== Protein FAM193B (Fam193b), Mus musculus ==

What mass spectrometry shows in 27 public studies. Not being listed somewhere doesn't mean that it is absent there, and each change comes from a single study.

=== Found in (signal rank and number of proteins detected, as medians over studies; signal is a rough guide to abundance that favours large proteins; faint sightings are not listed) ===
- neocortex [#980 of 5100 (1 study)]
- spermatocytes [#2600 of 7000 (1 study)]
- cytotoxic T cells [#2800 of 6000 (1 study)]
- spermatogonia [#3400 of 7300 (1 study)]
- pluripotent stem cells [#3400 of 7000 (1 study)]
- embryonic cerebral cortex [#3300 of 6200 (2 studies, 2200 to 4400)]
- embryo head [#3700 of 7400 (1 study)]
- skin fibroblasts [#3200 of 5400 (1 study)]
- B cells [#3800 of 6000 (1 study)]
- embryo [#3800 of 5700 (1 study)]
- anterior presomitic mesoderm [#4400 of 7500 (1 study)]
- somites [#4400 of 7500 (1 study)]
- head [#3900 of 5800 (1 study)]
- posterior presomitic mesoderm [#4500 of 7400 (1 study)]
- mini-oocytes [#4200 of 6000 (1 study)]
- microglia [#4600 of 7000 (1 study)]
- hepatoma cells [#5300 of 8600 (1 study)]
- blood progenitor cells [#5600 of 8300 (1 study)]
- primary neurons [#5900 of 9200 (1 study)]

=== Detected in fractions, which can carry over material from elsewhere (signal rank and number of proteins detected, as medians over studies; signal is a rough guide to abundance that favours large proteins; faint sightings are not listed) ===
- neocortex, polysomes [#570 of 2000 (1 study)]

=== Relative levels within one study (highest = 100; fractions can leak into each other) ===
- fractions of neural stem cells: cytosol 100, whole 64, nucleus 45

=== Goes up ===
- activated vs naive, in primary B cells from mouse lymph nodes: 2.9× (n=3)
- LPS and IL-4 (24 h) vs naive, in CD19+ B cells sorted from lymph nodes of adult C57BL/6 mice: 1.6× (n=3)
- anti-CD40 (40 h) vs naive, in B cells purified from lymph nodes of adult C57BL/6 mice: 5.8× (n=3)
- anti-CD40 + IL-4 (40 h) vs naive, in B cells purified from lymph nodes of adult C57BL/6 mice: 7.9× (n=3)
- anti-IgM + anti-CD40 + IL-4 (40 h) vs naive, in B cells purified from lymph nodes of adult C57BL/6 mice: 4.5× (n=3)
- anti-IgM + IL-4 (40 h) vs naive, in B cells purified from lymph nodes of adult C57BL/6 mice: 6.4× (n=3)
- wild-type Citrobacter rodentium infection vs uninfected, in intestinal epithelial cells isolated from the colon of mice: 1.8× (n=2)

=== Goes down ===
- 4 weeks vs 1 week of age, in brain of C57BL/6J mice: 2.7× (n=9)
- NMDA-induced chemical LTD vs untreated, in primary cortical neurons cultured from E16.5 C57BL/6 mouse embryos: 1.6× (n=4)
- CYLD-deficient vs wild-type, day 3 of reprogramming, in mouse embryonic fibroblasts and early iPSC colonies during reprogramming with Yamanaka factors: 2.5× (n=3)
- CYLD-deficient vs wild-type, day 4 of reprogramming, in mouse embryonic fibroblasts and early iPSC colonies during reprogramming with Yamanaka factors: 1.9× (n=3)
- IgE, IL-4 and IL-33 vs untreated, in cultured primary mouse mast cells: 1.6× (n=4)
- zygotene vs leptotene spermatocytes, in sorted male germ cells from mouse testis: 3.6× (n=3)

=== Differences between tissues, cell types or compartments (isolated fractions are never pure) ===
- nucleus vs cytosol, in mouse neural stem cells: 2.2× lower (n=4)

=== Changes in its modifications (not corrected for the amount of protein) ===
- S699 phosphorylation (UID29788): 1 Gy X-rays vs unirradiated, 4 h after irradiation, in Xrcc5 (Ku80) knockout cells, in Xrcc5 (Ku80) knockout mouse IB10 embryonic stem cells: 2× higher (n=4)
- S764 phosphorylation (Q3U2K0): Ybx1 shRNA knockdown vs non-targeting shRNA, in mouse Ba/F3 pro-B cells expressing JAK2 V617F: 2.3× higher (n=4)
- S764 phosphorylation (Q3U2K0): quizartinib (24 h) vs untreated, in mouse Ba/F3 cells expressing FLT3-ITD with the insertion in the juxtamembrane domain: 2.4× lower (n=4)
- S764 phosphorylation (Q3U2K0): HBSS starvation (1 h) vs fed DMEM, in ULK1-re-expressing cells, in ULK1/ULK2 double knockout mouse embryonic fibroblasts: 2.1× higher (n=5)
- S764 phosphorylation (Q3U2K0): 72 h of epiblast-like cell induction vs untreated, in mouse embryonic stem cells (E14TG2a) differentiated towards epiblast-like cells: 3.4× lower (n=4)
- S813 phosphorylation (Q3U2K0): EPO vs untreated, wild-type JAK2, in mouse Ba/F3 pro-B cells expressing JAK2: quantified only in WT EPO (n=4)
- S813 phosphorylation (Q3U2K0): ruxolitinib and EPO vs EPO alone, wild-type JAK2, in mouse Ba/F3 pro-B cells expressing JAK2: quantified only in WT EPO (n=4)